**ERH Enhancer of rudimentary homolog, Bos taurus [Q3SZC0]**

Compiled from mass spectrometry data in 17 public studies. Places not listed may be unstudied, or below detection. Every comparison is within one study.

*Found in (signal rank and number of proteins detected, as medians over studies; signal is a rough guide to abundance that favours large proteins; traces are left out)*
* granulosa cells; #570 of 4100 (1 study)
* testis; #720 of 4400 (1 study)
* submandibular gland; #610 of 3100 (1 study)
* corpus luteum; #450 of 1700 (1 study)
* cumulus cells; #530 of 2100 (1 study)
* oocytes; #310 of 560 (1 study)
* anterior pituitary; #850 of 3800 (1 study)
* endometrial epithelial cells; #620 of 1700 (1 study)
* myoblasts; #1200 of 4800 (1 study)
* blastocyst; #800 of 2200 (2 studies, 620 to 990)
* peripheral blood lymphocytes; #1000 of 1900 (1 study)
* rumen epithelium; #1400 of 3000 (1 study)
* arcuate nucleus; #2100 of 4300 (1 study)
* kidney; #3000 of 5200 (1 study)

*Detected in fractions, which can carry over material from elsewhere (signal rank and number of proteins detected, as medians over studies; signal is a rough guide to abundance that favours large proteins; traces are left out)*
* heart, mitochondria; #810 of 3500 (1 study)

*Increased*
* pools of 4 in vivo-developed embryos from Holstein donor cows | blastocyst vs 8-12 cell stage | 6.2-fold (n=4)